Homo sapiens Transmembrane emp24 domain-containing protein 2 (TMED2) (entries 1 to 250 of 1002)

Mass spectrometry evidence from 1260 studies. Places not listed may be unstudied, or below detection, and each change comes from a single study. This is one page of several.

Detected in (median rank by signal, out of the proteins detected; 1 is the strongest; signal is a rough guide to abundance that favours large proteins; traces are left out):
• bile duct: no. 120 of 4600 (1 study)
• 3D bone model: no. 150 of 3300 (1 study)
• iPSC-derived endothelial cells: no. 240 of 6700 (1 study)
• renal proximal tubular epithelial cells: no. 260 of 7500 (1 study)
• urothelial cells (Homo sapiens with BK polyomavirus): no. 260 of 7500 (1 study)
• urothelial cells: no. 270 of 7500 (1 study)
• telencephalic organoids: no. 250 of 5900 (1 study)
• renal proximal tubular epithelial cells (Homo sapiens with BK polyomavirus): no. 280 of 7500 (1 study)
• colorectal cancer organoids: no. 260 of 6200 (3 studies, 210 to 1200)
• CD8+ T cell clones: no. 210 of 2800 (1 study)
• midbrain organoids: no. 320 of 6300 (1 study)
• pancreatic neuroendocrine neoplasm: no. 350 of 7000 (1 study)
• BJ fibroblasts: no. 220 of 2500 (1 study)
• iPSC-derived cardioids: no. 300 of 4600 (1 study)
• BLM cells: no. 400 of 7700 (1 study)
• BxPC-3 cells: no. 260 of 3300 (3 studies, 260 to 1500)
• metastatic pancreatic ductal adenocarcinoma tumor: no. 400 of 7000 (1 study)
• proximal tubular epithelial cells: no. 400 of 6400 (1 study)
• transplanted colon organoids: no. 360 of 4700 (1 study)
• amniotic fluid cells: no. 270 of 2700 (1 study)
• QH cells: no. 310 of 3500 (1 study)
• hepatic stellate cells: no. 440 of 6400 (1 study)
• placenta barrier model: no. 470 of 7000 (1 study)
• CuFi-5 cells: no. 350 of 3700 (1 study)
• HEK293T cells (Homo sapiens with Severe acute respiratory syndrome coronavirus 2): no. 430 of 5200 (1 study)
• SK-MEL-147 cells: no. 530 of 8000 (1 study)
• neurons: no. 460 of 5800 (1 study)
• CD4+ CAR-T cells: no. 440 of 5100 (1 study)
• double-positive cells: no. 470 of 5800 (1 study)
• C3A cells: no. 370 of 3400 (1 study)
• Calu-3 cells: no. 550 of 7400 (2 studies, 440 to 650)
• astrocytes (Homo sapiens with Human immunodeficiency virus 1 with Severe acute respiratory syndrome coronavirus 2): no. 480 of 5600 (1 study)
• RERF-LC-KJ cells: no. 370 of 3300 (1 study)
• amnion: no. 300 of 2100 (1 study)
• Ishikawa cells: no. 480 of 5400 (2 studies, 430 to 530)
• Merkel cell carcinoma xenograft tumor (Homo sapiens with Mus musculus): no. 700 of 11000 (1 study)
• Ewing sarcoma cells: no. 580 of 7300 (1 study)
• MFM223 and MDA-MB-231 cells: no. 560 of 6900 (1 study)
• astrocytes (Homo sapiens with Severe acute respiratory syndrome coronavirus 2): no. 510 of 5600 (1 study)
• IMR-90 cells: no. 620 of 7500 (1 study)
• VCaP cells: no. 580 of 6300 (2 studies, 480 to 670)
• tumor: no. 580 of 6200 (1 study)
• articular chondrocytes: no. 460 of 4000 (2 studies, 160 to 770)
• liver sinusoidal endothelial cells: no. 610 of 6800 (1 study)
• jejunal enteroids: no. 610 of 6700 (1 study)
• AMO-1 cells: no. 540 of 5300 (1 study)
• Calu-3 cells (Homo sapiens with Severe acute respiratory syndrome coronavirus 2): no. 650 of 7400 (4 studies, 390 to 920)
• cultured cancer cells: no. 700 of 8300 (1 study)
• NCI-H1568 cells: no. 650 of 7200 (1 study)
• blood: no. 450 of 3400 (1 study)
• valve interstitial cells: no. 680 of 7600 (1 study)
• hTERT-BJ-5ta fibroblasts: no. 380 of 2300 (1 study)
• HepAD38 cells: no. 530 of 4400 (1 study)
• LS1034 cells: no. 710 of 7900 (1 study)
• pleura: no. 590 of 5500 (1 study)
• N/TERT-1 keratinocytes: no. 660 of 6900 (1 study)
• craniopharyngioma: no. 480 of 3600 (1 study)
• cytotrophoblast progenitor cells: no. 440 of 2900 (1 study)
• astrocytes: no. 570 of 4800 (2 studies, 500 to 650)
• liver metastasis: no. 700 of 7000 (1 study)
• LX-2 cells: no. 720 of 7300 (2 studies, 490 to 940)
• prostate cancer cells: no. 710 of 7100 (3 studies, 650 to 1400)
• stratum corneum: no. 500 of 3500 (1 study)
• skin organoid epidermis: no. 710 of 7100 (1 study)
• ABC-1 cells: no. 490 of 3300 (1 study)
• osteoblasts: no. 720 of 7100 (1 study)
• nasal mucosa: no. 420 of 2400 (2 studies, 390 to 450)
• jejunal enterocytes: no. 670 of 6200 (1 study)
• HMy2.C1R cells: no. 760 of 7700 (1 study)
• iPSC-derived cardiac cells: no. 740 of 6800 (1 study)
• bronchial epithelial cells (Homo sapiens with Severe acute respiratory syndrome-related coronavirus): no. 660 of 5400 (1 study)
• differentiated neural progenitor cells: no. 700 of 5900 (1 study)
• bone marrow stromal cells: no. 360 of 1600 (1 study)
• iPSC-derived astrocytes: no. 750 of 6800 (4 studies, 330 to 2000)
• colon goblet cells: no. 750 of 6800 (1 study)
• HGEK-16 gingival keratinocytes (Homo sapiens with Aggregatibacter actinomycetemcomitans): no. 530 of 3300 (1 study)
• bronchial epithelial cells (Homo sapiens with Severe acute respiratory syndrome coronavirus 2): no. 680 of 5400 (1 study)
• prostate cancer organoids: no. 790 of 7100 (1 study)
• iPSC-derived midbrain dopaminergic neurons: no. 780 of 6800 (2 studies, 720 to 840)
• cardiac fibroblasts: no. 540 of 3200 (2 studies, 410 to 670)
• intracellular in epithelial cells (Pseudomonas aeruginosa with Homo sapiens): no. 620 of 4200 (1 study)
• mesangial cells: no. 790 of 6800 (1 study)
• OE33 cells: no. 650 of 4600 (2 studies, 510 to 780)
• RH36 cells: no. 630 of 4300 (1 study)
• pericytes: no. 780 of 6500 (1 study)
• SK-HEP-1 cells: no. 580 of 3600 (1 study)
• anterior lens capsule: no. 710 of 5500 (1 study)
• paraganglioma: no. 570 of 3500 (1 study)
• mammary xenograft tumor (Homo sapiens with Mus musculus): no. 880 of 8100 (1 study)
• enteroids: no. 780 of 6300 (1 study)
• kidney tubular epithelial cells: no. 940 of 9200 (1 study)
• A431 cells: no. 870 of 7900 (3 studies, 400 to 2400)
• monocyte-derived macrophages: no. 700 of 5000 (8 studies, middle half 660 to 910)
• jejunal mucosa: no. 790 of 6400 (1 study)
• T47D cells: no. 650 of 4300 (8 studies, middle half 320 to 1200)
• pancreatic tumor: no. 860 of 7600 (3 studies, 610 to 1100)
• SCaBER cells: no. 730 of 5400 (1 study)
• intestinal organoid monolayers (Homo sapiens with microbial community): no. 790 of 6300 (1 study)
• H4 cells: no. 720 of 5100 (1 study)
• frontal lobe: no. 550 of 3000 (1 study)
• mitral valve: no. 560 of 3000 (1 study)
• WM239A cells: no. 860 of 7200 (1 study)
• WI-38 cells: no. 510 of 2500 (1 study)
• coronary artery smooth muscle cells: no. 630 of 3600 (2 studies, 570 to 680)
• hepatocyte spheroids: no. 600 of 3200 (3 studies, 550 to 680)
• Huh7 cells (Homo sapiens with Dengue virus): no. 450 of 1800 (1 study)
• organotypic epidermis: no. 860 of 6700 (1 study)
• BT-20 cells: no. 830 of 6000 (2 studies, 700 to 960)
• colon cancer cells: no. 840 of 6100 (1 study)
• KM12L4a cells: no. 800 of 5600 (1 study)
• nasal epithelium ALI culture (Homo sapiens with Severe acute respiratory syndrome coronavirus 2): no. 700 of 4300 (1 study)
• OECM-1 cells: no. 880 of 6700 (1 study)
• bone marrow mesenchymal stem cells: no. 680 of 4000 (3 studies, 490 to 1500)
• nasal epithelium ALI culture: no. 710 of 4300 (1 study)
• liver spheroids: no. 660 of 3700 (2 studies, 640 to 680)
• MEL202 R625G-DEG cells: no. 960 of 7900 (1 study)
• NCI-H1975 cells: no. 800 of 5500 (2 studies, 580 to 1000)
• Huh7 xenograft tumor (Homo sapiens with Mus musculus): no. 720 of 4400 (1 study)
• naive pluripotent stem cells: no. 720 of 4300 (1 study)
• fibroblasts (Homo sapiens with Murine respirovirus): no. 940 of 7300 (1 study)
• retinal pigment epithelium: no. 920 of 7100 (1 study)
• pancreatic duct-like organoids: no. 790 of 5200 (2 studies, 320 to 1300)
• testis: no. 830 of 5700 (1 study)
• iPSC-derived skeletal muscle cells: no. 380 of 1200 (1 study)
• A549 cells (Homo sapiens with Simian adenovirus Y25 with Severe acute respiratory syndrome coronavirus 2): no. 880 of 6400 (1 study)
• CHME3 cells: no. 680 of 3800 (1 study)
• bronchial epithelial cells: no. 680 of 3700 (3 studies, 670 to 800)
• adipose-derived stem cells: no. 620 of 3100 (1 study)
• MRC-5 cells: no. 670 of 3600 (2 studies, 460 to 880)
• DKFZ-BT66 cells: no. 850 of 5700 (1 study)
• NBL-S cells: no. 700 of 3900 (1 study)
• TT cells: no. 1000 of 8100 (1 study)
• thoracic aorta: no. 930 of 6800 (1 study)
• intestinal epithelial cell monolayers: no. 830 of 5500 (1 study)
• bone marrow mesenchymal progenitor cells: no. 660 of 3500 (1 study)
• NCI-H2030 cells: no. 850 of 5600 (2 studies, 820 to 870)
• GP2d cells: no. 890 of 6200 (1 study)
• HSMM-C3 cells: no. 730 of 4100 (1 study)
• HPNE cells: no. 800 of 4900 (1 study)
• HFF-1 cells (Homo sapiens with Monkeypox virus): no. 630 of 3000 (1 study)
• LGG275 astrocytoma cells: no. 840 of 5300 (1 study)
• MDA-MB-415 cells: no. 740 of 4000 (1 study)
• iPSC-derived astrocytes (Homo sapiens with JC polyomavirus): no. 1000 of 7600 (1 study)
• umbilical vein endothelial cells: no. 850 of 5400 (5 studies, 570 to 2800)
• HFF-1 cells: no. 800 of 4700 (4 studies, 540 to 990)
• acute myeloid leukemia cells: no. 760 of 4300 (1 study)
• urothelial tumor cells: no. 710 of 3700 (1 study)
• gastric cancer cell lines: no. 1000 of 7500 (1 study)
• endothelial colony forming cells: no. 1100 of 8300 (1 study)
• NB1 cells: no. 1100 of 8300 (2 studies, 700 to 1400)
• HFF cells infected with parasites (Toxoplasma gondii with Homo sapiens): no. 750 of 4000 (1 study)
• pancreas: no. 790 of 4500 (4 studies, 550 to 1500)
• OV231 cells: no. 1000 of 7200 (1 study)
• iPSC-derived myoblasts: no. 900 of 5700 (1 study)
• HFF-1 cells (Homo sapiens with Human betaherpesvirus 5): no. 850 of 5100 (1 study)
• leukemic stem/progenitor cells: no. 1100 of 7800 (1 study)
• MRC-5 cells (Homo sapiens with Simian adenovirus Y25 with Severe acute respiratory syndrome coronavirus 2): no. 920 of 5900 (1 study)
• KM12SM cells: no. 980 of 6700 (1 study)
• SK-OV-3 cells: no. 840 of 4800 (3 studies, 780 to 2800)
• SaOS-2 cells: no. 1000 of 7000 (1 study)
• H1944 cells: no. 630 of 2700 (1 study)
• A549-ACE2 cells (Homo sapiens with Severe acute respiratory syndrome-related coronavirus): no. 920 of 5700 (1 study)
• HGEK-16 gingival keratinocytes (Homo sapiens with Aggregatibacter aphrophilus with Aggregatibacter actinomycetemcomitans): no. 700 of 3300 (1 study)
• U1 cells (Homo sapiens with Human immunodeficiency virus 1): no. 980 of 6400 (1 study)
• osteosarcoma cells: no. 1000 of 7100 (1 study)
• giant cell tumor of bone cells: no. 1000 of 7000 (1 study)
• pluripotent stem cells: no. 940 of 5600 (1 study)
• HLE-B3 cells: no. 850 of 4600 (1 study)
• AML cells: no. 970 of 6000 (3 studies, 740 to 3000)
• olfactory mucosa: no. 730 of 3300 (1 study)
• primary hepatocytes: no. 880 of 4900 (3 studies, 400 to 1200)
• peripheral blood mononuclear cells: no. 840 of 4500 (2 studies, 590 to 1100)
• mobilized peripheral blood CD34+ cells: no. 1200 of 8300 (1 study)
• U-87 MG cells: no. 1100 of 7400 (3 studies, 730 to 1700)
• breast cell lines: no. 620 of 2300 (1 study)
• iPSC-derived cortical neurons: no. 940 of 5500 (2 studies, 840 to 1000)
• induced hepatocytes: no. 980 of 5900 (1 study)
• aortic valve: no. 790 of 3800 (1 study)
• gingival epithelial cells: no. 430 of 1100 (1 study)
• KM12C cells: no. 1100 of 6800 (1 study)
• tumor-associated macrophages: no. 880 of 4700 (2 studies, 700 to 1100)
• red blood cells: no. 300 of 550 (1 study)
• T cells: no. 810 of 3900 (6 studies, 580 to 2600)
• NALM-6 cells: no. 1200 of 8100 (1 study)
• DAOY cells: no. 1000 of 5900 (2 studies, 680 to 1300)
• Huh7 cells (Homo sapiens with MERS coronavirus): no. 1100 of 6900 (1 study)
• dermal lymphatic endothelial cells: no. 900 of 4600 (1 study)
• HGEK-16 gingival keratinocytes: no. 730 of 3100 (1 study)
• A549 cells (Homo sapiens with Influenza A virus): no. 1100 of 7100 (4 studies, 200 to 1900)
• intermediate monocytes: no. 850 of 4100 (1 study)
• MCF7 cells: no. 860 of 4200 (34 studies, middle half 650 to 1600)
• SCC-25 cells: no. 750 of 3300 (1 study)
• ARPE-19 cells: no. 1100 of 6600 (2 studies, 860 to 1300)
• pancreatic cancer cells: no. 1100 of 6300 (3 studies, 510 to 3100)
• HEK293 Flp-In cells: no. 1200 of 8400 (1 study)
• pericytes (Homo sapiens with Human immunodeficiency virus 1 with Severe acute respiratory syndrome coronavirus 2): no. 1100 of 6500 (1 study)
• HGEK-16 gingival keratinocytes (Homo sapiens with Aggregatibacter aphrophilus): no. 780 of 3300 (1 study)
• lung microvascular endothelial cells: no. 920 of 4600 (1 study)
• dentate gyrus: no. 950 of 4900 (1 study)
• fibroblasts: no. 1000 of 5700 (6 studies, 680 to 2300)
• ovarian tumor: no. 1200 of 7300 (3 studies, 950 to 1300)
• cardiac endothelial cells: no. 1200 of 8400 (1 study)
• peripheral blood AML blasts: no. 1000 of 5500 (1 study)
• SiHa cells (Homo sapiens with Human papillomavirus type 16): no. 860 of 3900 (1 study)
• iPSC-derived neurons: no. 1100 of 6800 (6 studies, 530 to 2000)
• MCF7-TR cells: no. 780 of 3100 (1 study)
• SEM cells: no. 1300 of 8100 (1 study)
• hepatocytes: no. 840 of 3500 (7 studies, 460 to 1300)
• OVCAR-3 cells: no. 1300 of 8700 (2 studies, 1000 to 1600)
• TEX cells: no. 1200 of 6800 (1 study)
• BE(2)-C cells: no. 1000 of 5400 (2 studies, 330 to 1800)
• HepG2 cells: no. 1100 of 6200 (19 studies, middle half 910 to 2000)
• AC16 cells: no. 1100 of 6500 (2 studies, 1100 to 1200)
• keratinocytes: no. 890 of 4000 (5 studies, 390 to 1800)
• lung: no. 1000 of 5300 (6 studies, 650 to 1900)
• patient-derived tumoroids: no. 1200 of 6600 (1 study)
• myotubes: no. 870 of 3700 (2 studies, 520 to 1200)
• NCI-H23 cells: no. 1100 of 6100 (2 studies, 930 to 1300)
• T-REx-293 cells: no. 1200 of 7100 (2 studies, 810 to 1600)
• esophagus: no. 1100 of 5800 (3 studies, 180 to 1700)
• hepatocyte-like cells: no. 820 of 3300 (1 study)
• OMM2.3 cells: no. 830 of 3300 (1 study)
• fibroblasts (Homo sapiens with human cytomegalovirus): no. 1200 of 6600 (1 study)
• SGBS preadipocytes: no. 740 of 2600 (1 study)
• TIG-3 cells: no. 1200 of 6700 (1 study)
• bone marrow mesenchymal stromal cells: no. 1000 of 4800 (2 studies, 860 to 1200)
• ovarian carcinoma: no. 970 of 4400 (1 study)
• LS174T cells: no. 1000 of 4700 (2 studies, 520 to 1500)
• olfactory neuroepithelial cells: no. 790 of 2900 (1 study)
• MKN cells: no. 690 of 2200 (1 study)
• granulosa cells: no. 930 of 4000 (4 studies, 490 to 2200)
• skeletal muscle fibers: no. 710 of 2300 (2 studies, 690 to 730)
• SKOV3-IP1 cells: no. 1200 of 6300 (1 study)
• NUGC cells: no. 710 of 2200 (1 study)
• LNCaP cells: no. 1200 of 6000 (7 studies, 700 to 2800)
• head and neck squamous cell carcinoma tumor: no. 1400 of 9200 (1 study)
• temporal artery: no. 980 of 4200 (1 study)
• urothelial tumoroids: no. 940 of 3800 (1 study)
• Caco-2 cells (Homo sapiens with Severe acute respiratory syndrome coronavirus 2): no. 1100 of 5200 (3 studies, 1000 to 2100)
• Huh7 cells (Homo sapiens with Zika virus): no. 650 of 1800 (1 study)
• skin fibroblasts: no. 1000 of 4500 (6 studies, 540 to 2700)
• peripheral blood leukemia cells: no. 1100 of 5600 (3 studies, 920 to 1100)
• H1688 cells: no. 710 of 2200 (1 study)
• liver: no. 1000 of 4700 (19 studies, middle half 710 to 1400)
• EBC-1 cells: no. 1100 of 5000 (2 studies, 860 to 1300)
• blood outgrowth endothelial cells: no. 1400 of 8300 (1 study)
• 143B cells: no. 1000 of 4500 (1 study)
• D283 Med cells: no. 1500 of 9600 (1 study)
• bone marrow plasma cells: no. 1100 of 4900 (2 studies, 600 to 1600)
• aortic endothelial cells: no. 1200 of 6100 (2 studies, 790 to 1600)